Lactococcus lactis uvrA UvrABC system protein A

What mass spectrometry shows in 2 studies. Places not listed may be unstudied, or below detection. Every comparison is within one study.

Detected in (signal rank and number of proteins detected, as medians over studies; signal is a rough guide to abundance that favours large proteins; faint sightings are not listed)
  cultured cells | no. 210 of 1000 (1 study)
  cultured cells | no. 220 of 890 (1 study)

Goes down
  Lactococcus lactis subsp. lactis biovar diacetylactis FM03 cells from lactose-limited chemostats | pH 8 vs pH 6 | 1.7× (n=4)